**KPN_02441, Putative dehydrogenase in Klebsiella pneumoniae [A6TB90]**

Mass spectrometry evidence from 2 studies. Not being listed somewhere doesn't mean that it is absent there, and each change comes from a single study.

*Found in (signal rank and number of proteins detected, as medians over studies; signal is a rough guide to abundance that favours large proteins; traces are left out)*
- cultured cells — rank 610 of 1900 (2 studies, 380 to 840)

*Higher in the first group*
- PaDBS1R1 (5.8 µmol/L) vs untreated, in sensitive strain, in PaDBS1R1-sensitive Klebsiella pneumoniae grown in LB medium: 1.9× (n=3)

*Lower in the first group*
- resistant vs sensitive strain, both grown with 5.8 µmol/L PaDBS1R1, in PaDBS1R1-resistant Klebsiella pneumoniae grown in LB medium vs PaDBS1R1-sensitive Klebsiella pneumoniae grown in LB medium: 1.6× (n=3)